Title: SRA stem-loop interacting RNA binding protein (SLIRP), Equus caballus

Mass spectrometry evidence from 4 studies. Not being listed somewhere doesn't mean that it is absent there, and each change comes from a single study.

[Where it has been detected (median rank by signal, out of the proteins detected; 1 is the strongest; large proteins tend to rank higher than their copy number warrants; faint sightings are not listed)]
right ventricle: no. 1100 of 4600 (1 study)
left atrium: no. 900 of 3100 (3 studies, 830 to 1700)
left ventricle: no. 1000 of 3600 (2 studies, 910 to 1100)
right atrium: no. 1200 of 3900 (2 studies, 980 to 1400)
myofibroblasts: no. 2200 of 3200 (1 study)